**Aup1 (Lipid droplet-regulating VLDL assembly factor AUP1) in Mus musculus [P70295]**

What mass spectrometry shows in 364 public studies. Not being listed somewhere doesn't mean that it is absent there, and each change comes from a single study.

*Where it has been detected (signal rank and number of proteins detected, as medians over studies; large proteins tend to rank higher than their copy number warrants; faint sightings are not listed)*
  N9 microglia: rank 460 of 6300 (1 study)
  J774A.1 cells: rank 910 of 5900 (1 study)
  MH22a cells: rank 1100 of 6300 (1 study)
  blood myeloid cells: rank 1100 of 6000 (1 study)
  liver-recruited macrophages: rank 1000 of 4600 (1 study)
  lung tumor: rank 1100 of 5500 (1 study)
  BMA3.1A7 cells: rank 1200 of 5500 (1 study)
  Th17 cells: rank 1300 of 6000 (1 study)
  cancer-associated fibroblasts: rank 1300 of 5500 (1 study)
  gonadal white adipocytes: rank 1700 of 7600 (1 study)
  quadriceps muscle: rank 1200 of 4000 (3 studies, 360 to 2500)
  cultured microglia: rank 1600 of 7000 (1 study)
  KP-1 cells: rank 1200 of 3600 (1 study)
  Neuro-2a cells: rank 1700 of 6900 (3 studies, 1600 to 2600)
  ileum: rank 1600 of 6100 (1 study)
  gastric epithelial cells: rank 1400 of 4400 (1 study)
  proximal colon: rank 1600 of 5900 (1 study)
  spinal cord macrophages: rank 2000 of 8400 (1 study)
  microglia: rank 1700 of 6100 (8 studies, middle half 1600 to 2000)
  bone marrow inflammatory monocytes: rank 1800 of 6700 (1 study)
  subcutaneous adipose tissue: rank 2100 of 8700 (1 study)
  KPK cells: rank 1400 of 3700 (1 study)
  visceral adipose tissue: rank 2100 of 8700 (1 study)
  circle of Willis: rank 1400 of 4000 (1 study)
  pancreas: rank 2000 of 7400 (2 studies)
  hepatocytes: rank 1900 of 6600 (3 studies, 1500 to 2400)
  naive CD4+ T cells: rank 1600 of 4200 (2 studies, 1000 to 2100)
  bone marrow-derived macrophages: rank 1900 of 6200 (8 studies, middle half 1600 to 2200)
  distal colon: rank 1900 of 6000 (1 study)
  pancreatic cancer cells: rank 2100 of 7100 (1 study)
  NSC-34 cells: rank 2000 of 6300 (1 study)
  hematopoietic progenitor cells: rank 2000 of 6600 (1 study)
  dorsal root ganglion macrophages: rank 1100 of 1900 (1 study)
  immortalized macrophages: rank 1500 of 3400 (2 studies, 1300 to 1700)
  intestinal epithelial cells: rank 2200 of 7300 (1 study)
  tibialis anterior muscle: rank 1200 of 2000 (1 study)
  kidney tubules: rank 2100 of 6100 (2 studies, 1900 to 2200)
  macrophages: rank 2000 of 5500 (2 studies, 1800 to 2200)
  gastrocnemius muscle: rank 1700 of 4100 (3 studies, 400 to 1900)
  osteoclasts: rank 1600 of 3400 (1 study)
  activated CD4+ T cells: rank 1900 of 4600 (2 studies, 1800 to 1900)
  RAW264.7 cells: rank 2100 of 5700 (2 studies, 1200 to 2900)
  immortalized bone marrow-derived macrophages: rank 2000 of 5100 (3 studies, 1500 to 2500)
  RAW264.7 cells (Mus musculus with Streptococcus suis): rank 1500 of 2800 (1 study)
  liver sinusoidal endothelial cells: rank 2200 of 6500 (1 study)
  cortical astrocytes: rank 2200 of 6500 (1 study)
  hepatoma cells: rank 2600 of 8600 (1 study)
  rectus femoris muscle: rank 1400 of 2700 (1 study)
  cecal submucosal edema: rank 1300 of 2100 (1 study)
  bone marrow-derived dendritic cells (Mus musculus with Murine coronavirus): rank 1400 of 2600 (1 study)
  preosteoclasts: rank 2100 of 5600 (1 study)
  intestinal crypts: rank 1800 of 3800 (2 studies, 1400 to 2100)
  colon: rank 2600 of 7500 (5 studies, 1700 to 3000)
  intestinal organoids: rank 2200 of 5300 (2 studies, 2000 to 2300)
  Hoxb8-derived macrophages: rank 2000 of 4300 (1 study)
  Paneth cells (Mus musculus with Salmonella enterica): rank 2000 of 4600 (1 study)
  natural killer cells: rank 2100 of 4600 (1 study)
  cytotoxic T cells: rank 2500 of 6600 (5 studies, 1900 to 3000)
  BV-2 cells: rank 2400 of 6100 (4 studies, 1400 to 3300)
  bone marrow-derived dendritic cells: rank 1600 of 2900 (2 studies, 1400 to 1900)
  Hepa 1-6 cells: rank 2400 of 6100 (2 studies, 1500 to 3300)
  colon epithelium (Mus musculus with Citrobacter rodentium): rank 2500 of 6300 (1 study)
  fetal liver HSPCs: rank 1900 of 3800 (1 study)
  Paneth cells: rank 2100 of 4600 (1 study)
  liver endothelial cells: rank 2000 of 4100 (1 study)
  sperm: rank 2000 of 3800 (2 studies, 1600 to 2300)
  granulosa cells: rank 1800 of 3200 (1 study)
  primary myoblasts: rank 2300 of 5000 (2 studies, 1400 to 3200)
  LM3 cells: rank 2500 of 5800 (1 study)
  small intestine: rank 2700 of 6900 (1 study)
  liver: rank 2400 of 5300 (59 studies, middle half 2100 to 2900)
  kidney: rank 2500 of 6000 (13 studies, middle half 2000 to 3000)
  marginal zone B cells: rank 2300 of 4900 (1 study)
  splenic marginal zone B cells: rank 2300 of 4900 (1 study)
  Y1 cells: rank 1900 of 3400 (1 study)
  T cells: rank 2600 of 6100 (3 studies, 2100 to 2700)
  round spermatids: rank 2600 of 6100 (2 studies, 2500 to 2700)
  peritoneal macrophages: rank 2700 of 6800 (1 study)
  Ba/F3 cells: rank 2400 of 5300 (2 studies, 2100 to 2800)
  C2C12 cells: rank 2800 of 7200 (1 study)
  bone marrow monocytes: rank 2100 of 4100 (1 study)
  epididymal white adipose tissue: rank 2800 of 6700 (2 studies, 2500 to 3100)
  CD8+ T cells: rank 2800 of 6700 (11 studies, middle half 2300 to 3000)
  peritoneal exudate cells: rank 2400 of 4700 (1 study)
  cecum: rank 2200 of 4200 (1 study)
  B16 cells: rank 2600 of 5600 (1 study)
  naive CD8+ T cells: rank 2400 of 4700 (2 studies)
  activated B cells: rank 3100 of 7800 (2 studies, 2800 to 3300)
  splenic red pulp macrophages: rank 2800 of 6400 (1 study)
  bone marrow neutrophils: rank 2200 of 4000 (3 studies, 2100 to 2200)
  peritoneal mast cells: rank 2400 of 4700 (1 study)
  MIN6 cells: rank 3200 of 8300 (1 study)
  reticulocytes: rank 1800 of 2700 (1 study)
  Hoxb8-derived neutrophils: rank 2200 of 3900 (1 study)
  spleen B cells: rank 2700 of 5900 (2 studies)
  pericytes: rank 2500 of 5000 (1 study)
  induced regulatory T cells: rank 2200 of 3800 (1 study)
  IMG microglial cells: rank 3200 of 7700 (2 studies)
  soleus muscle: rank 2500 of 4900 (4 studies, 1700 to 3200)
  fibroblasts: rank 2900 of 6400 (2 studies, 2600 to 3200)
  γδT17 cells: rank 2900 of 6100 (1 study)
  small cell lung cancer cells: rank 2800 of 5700 (1 study)
  dorsal root ganglion: rank 3500 of 8800 (2 studies, 2400 to 4600)
  CD4+ T cells: rank 3100 of 7100 (6 studies, 2000 to 4400)
  NIH-3T3 cells: rank 2800 of 5700 (5 studies, 2100 to 3800)
  astrocytes: rank 3100 of 6800 (2 studies, 2100 to 4200)
  mesangial cells: rank 2200 of 3500 (1 study)
  thoracic aorta: rank 3400 of 7900 (1 study)
  skeletal muscle: rank 2500 of 4200 (4 studies, 1500 to 4700)
  embryonic fibroblasts: rank 3100 of 6600 (16 studies, middle half 2800 to 3300)
  B16-F10 cells: rank 3300 of 7400 (1 study)
  NCU10K cells: rank 2300 of 3600 (1 study)
  glomerulus: rank 2800 of 5100 (4 studies, 2200 to 4000)
  AML12 cells: rank 2500 of 4100 (3 studies, 1900 to 2600)
  glomerular endothelial cells: rank 2500 of 4000 (1 study)
  lymph node T cells: rank 3300 of 7000 (1 study)
  Th2 cells: rank 3300 of 7200 (2 studies, 3100 to 3600)
  T-cell blasts: rank 2500 of 4100 (1 study)
  forearm bone: rank 3200 of 6400 (1 study)
  MutuDC cells: rank 3200 of 6400 (1 study)
  ML-1 cells: rank 3400 of 7100 (1 study)
  intestine: rank 3500 of 7600 (3 studies, 3000 to 4800)
  E0771 cells: rank 3100 of 6000 (1 study)
  lung neutrophils: rank 2600 of 4200 (1 study)
  LLC cells: rank 3000 of 5500 (1 study)
  spleen: rank 3400 of 7000 (10 studies, middle half 2500 to 3900)
  brown adipose tissue: rank 3100 of 6000 (4 studies, 1800 to 4200)
  brain endothelial cells: rank 2800 of 4900 (4 studies, 2100 to 3500)
  primary neurons: rank 3900 of 9200 (1 study)
  submandibular gland: rank 2600 of 3900 (1 study)
  sublingual gland: rank 2600 of 3900 (1 study)
  small intestine epithelium: rank 2900 of 4900 (1 study)
  femur: rank 3300 of 6200 (1 study)
  B cells: rank 3500 of 6800 (2 studies, 2600 to 4300)
  thymus: rank 3800 of 7900 (2 studies, 3600 to 3900)
  AML cells: rank 3200 of 5600 (1 study)
  glomeruli: rank 4200 of 9700 (1 study)
  blood progenitor cells: rank 3900 of 8300 (1 study)
  right atrium: rank 3200 of 5500 (1 study)
  Hoxb8 progenitor cells: rank 3000 of 4800 (1 study)
  pancreatic cancer organoids: rank 3100 of 5100 (1 study)
  left atrium: rank 3200 of 5500 (1 study)
  pelvis: rank 3400 of 6100 (1 study)
  adipose tissue: rank 3500 of 6500 (1 study)
  bEnd.3 cells: rank 3200 of 5300 (2 studies, 3000 to 3400)
  striatum: rank 4000 of 8300 (2 studies, 3700 to 4200)
  colon epithelial cells: rank 3000 of 4700 (5 studies, 1400 to 3600)
  alveolar macrophages: rank 2800 of 4000 (1 study)
  spinal cord neural stem cells: rank 3200 of 5400 (1 study)
  spermatocytes: rank 3700 of 7000 (1 study)
  muscle stem cells: rank 3400 of 5900 (2 studies, 2500 to 4300)
  tenocytes: rank 3500 of 6200 (1 study)
  MEF cells: rank 3200 of 5100 (1 study)
  pancreatic epithelial cells: rank 3300 of 5400 (1 study)
  bone marrow: rank 3900 of 7600 (2 studies, 3700 to 4200)
  testis: rank 3800 of 7200 (5 studies, 2600 to 6800)
  lung: rank 3600 of 6300 (11 studies, middle half 2400 to 3800)
  blastocyst: rank 3300 of 5200 (2 studies, 2700 to 3800)
  sciatic nerve: rank 3800 of 7000 (3 studies, 3300 to 3900)
  mIMCD-3 cells: rank 3100 of 4700 (1 study)
  kidney glomerulus: rank 4300 of 8800 (1 study)
  lung fibroblasts: rank 3900 of 7100 (1 study)
  ovary: rank 3900 of 6900 (2 studies, 3400 to 4300)
  stomach: rank 4100 of 7700 (3 studies, 3200 to 4300)
  retina: rank 3800 of 6700 (4 studies, 2600 to 4500)
  spinal cord stem cell cultures: rank 3300 of 4900 (1 study)
  pancreatic islets: rank 4400 of 8400 (3 studies, 3000 to 4500)
  heart left ventricle: rank 3400 of 5100 (2 studies, 3300 to 3500)
  thalamus: rank 4500 of 8800 (1 study)
  heart: rank 3700 of 6000 (3 studies, 2300 to 4800)
  brain: rank 4200 of 7600 (7 studies, 2600 to 5500)
  forebrain: rank 4400 of 7600 (1 study)
  cortex: rank 4100 of 6700 (1 study)
  mast cells: rank 4100 of 6600 (1 study)
  hippocampus: rank 4400 of 7000 (6 studies, 1800 to 5000)
  prefrontal cortex: rank 4200 of 6400 (1 study)
  embryonic stem cells: rank 4400 of 6800 (5 studies, 3100 to 5700)
  cerebral cortex: rank 4600 of 7600 (2 studies, 3900 to 5400)
  cortical neurons: rank 4200 of 6000 (1 study)
  pluripotent stem cells: rank 4600 of 7000 (1 study)
  cerebellum: rank 4600 of 6900 (3 studies, 3300 to 4800)
  spermatogonia: rank 4800 of 7300 (1 study)
  large intestine: rank 4900 of 7300 (1 study)
  hippocampal neurons: rank 5100 of 8000 (1 study)
  podocytes: rank 5000 of 7400 (1 study)

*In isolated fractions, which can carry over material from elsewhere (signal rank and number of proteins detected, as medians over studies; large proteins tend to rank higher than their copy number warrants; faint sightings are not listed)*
  B16-F10 cells, protein aggregates: rank 79 of 1400 (1 study)
  intestine, integral membranes: rank 520 of 1900 (1 study)
  kidney, integral membranes: rank 510 of 1700 (1 study)
  J774 macrophages, light membranes: rank 810 of 3100 (1 study)
  GT1-7 cells, light organelle pellet: rank 940 of 3500 (1 study)
  liver, nuclear extract: rank 1400 of 6500 (1 study)
  bone marrow, membranes: rank 1700 of 8500 (1 study)
  brain microvessels, microvascular fragments: rank 2600 of 9100 (1 study)

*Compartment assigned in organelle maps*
  endoplasmic reticulum and golgi apparatus: E14TG2a cells
  endoplasmic reticulum: cortical neurons

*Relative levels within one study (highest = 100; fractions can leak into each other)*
  right atrium 100, left atrium 88, left ventricle 59, right ventricle 26
  liver 100, kidney 62, brain 36
  lung 100, kidney 84, spleen 54, thymus 25
  liver 100, kidney 90, brain 46
  dorsal root ganglion 100, dorsal spinal cord 68, sciatic nerve 42, paw skin 23

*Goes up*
  primary B cells from mouse lymph nodes; activated vs naive: 1.5× (n=3)
  primary CD4+ T cells from mice transduced with an empty vector; CD3/CD28 activation for 24 h vs non-stimulated, empty vector: 1.5× (n=4)
  primary CD4+ T cells from mice transduced with an empty vector; CD3/CD28 activation for 48 h vs non-stimulated, empty vector: 1.9× (n=4)
  epiblast-like cells differentiated for 48 h from mouse J1 embryonic stem cells vs naive mouse J1 embryonic stem cells cultured in 2i/LIF; epiblast-like cells (48 h differentiation) vs naive embryonic stem cells, both wild type: 2.2× (n=3)
  epididymal visceral white adipose tissue of mice; 8 weeks high-fat diet vs 8 weeks regular chow: 5.6× (n=5)
  epididymal visceral white adipose tissue of mice; 4 weeks high-fat diet then 4 weeks chow vs 8 weeks regular chow: 3× (n=5)
  neutrophils differentiated from mouse Hoxb8 cells for 4 days vs mouse Hoxb8 cell-derived progenitors, before differentiation; day 4 neutrophils vs day 0 progenitors, control cells: 1.7× (n=3)
  kidney of C57BL/6J mice; 4 weeks vs 1 week of age: 1.7× (n=10)
  pancreatic islets of female mice; beta-cell Vps41 knockout vs floxed control: 2.1× (n=3)
  primary hepatocytes isolated from liver of adult male C57BL/6NTac mice and 2D-cultured vs liver of adult male C57BL/6NTac mice; 24 h 2D culture of primary hepatocytes vs whole liver: 1.6× (n=8)
  sorted male germ cells from mouse testis; zygotene vs leptotene spermatocytes: 1.7× (n=3)

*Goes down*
  mouse embryonic stem cells (E14TG2a) differentiated towards epiblast-like cells; 48 h of epiblast-like cell induction vs untreated: 1.7× (n=4)
  mouse embryonic stem cells (E14TG2a) differentiated towards epiblast-like cells; 72 h of epiblast-like cell induction vs untreated: 1.8× (n=4)
  mouse E14Tg2a embryonic stem cells; serum/LIF steady state vs 2iL ground state: 1.6× (n=3)
  mouse E14Tg2a embryonic stem cells; 2iL to serum/LIF for 7 days vs 2iL: 1.6× (n=3)
  hypothalamus of male diet-induced obese C57BL/6J mice; GLP-1RA vs vehicle: 2.2× (n=5)
  hypothalamus of male diet-induced obese C57BL/6J mice; GLP-1RA/tesaglitazar conjugate vs vehicle: 1.6× (n=5)
  peptidisc membrane protein library from liver of mice; high-fat diet with ethanol in drinking water vs untreated: 6.4× (n=3)
  superior mesenteric artery of 14-week-old mice; smooth muscle-specific LRP1 knockout vs wild type: quantified only in wild type (n=4)

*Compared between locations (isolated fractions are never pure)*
  Mus musculus; isolated brain endothelial cells vs full brain tissue: 5.8× higher (n=4)
  Mus musculus; kidney vs brain: 1.7× higher (n=2)
  Mus musculus; kidney vs brain: 1.9× higher (n=2)
  Mus musculus nuclear extract; kidney vs liver, ZT4: 2.8× lower (n=3)
  Mus musculus; liver vs brain: 2.8× higher (n=2)
  Mus musculus; liver vs brain: 2.2× higher (n=2)
  heart tissue of mice; right atrium vs right ventricle: 3.3× higher (n=3)
  Mus musculus; thymus vs spleen: 2.3× lower (n=3)

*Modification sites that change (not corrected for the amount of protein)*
  S290 phosphorylation (P70295): 3T3-L1 adipocytes differentiated in culture from fibroblasts; BCNU and auranofin (2 h) vs untreated, both without insulin: 2.2× higher (n=4)
  S290 phosphorylation (P70295): 3T3-L1 adipocytes differentiated in culture from fibroblasts; BCNU and auranofin (2 h) vs untreated, both stimulated with insulin: 1.6× higher (n=4)
  S290 phosphorylation (P70295): 3T3-L1 adipocytes differentiated in culture from fibroblasts; insulin stimulation vs no insulin, both untreated: 3.7× higher (n=4)
  S290 phosphorylation (P70295): mouse 3T3-L1 adipocytes differentiated in culture; insulin (100 nM, 10 min) vs no insulin, in control cells: 2× higher (n=6)
  S290 phosphorylation (P70295): mouse 3T3-L1 adipocytes differentiated in culture; insulin (100 nM, 10 min) vs no insulin, in TNF-treated cells: 2× higher (n=4)
  S290 phosphorylation (P70295): mouse 3T3-L1 adipocytes differentiated in culture; dexamethasone vs untreated, both insulin-stimulated: 4.9× lower (n=4)
  S290 phosphorylation (P70295): mouse 3T3-L1 adipocytes differentiated in culture; TNF vs untreated, both insulin-stimulated: 1.7× lower (n=4)
  S290 phosphorylation (P70295): mouse NIH3T3 cell clones stably expressing human Erk1; day 3 vs day 1 after plating, wild-type Erk1: 2.7× lower (n=3)
  S290 phosphorylation (P70295): mouse NMuMG mammary epithelial cells stably expressing the indicated construct; Fgfr2 lacking exon 18 fused to Bicc1 vs full-length Fgfr2 fused to Bicc1: 1.5× higher (n=3)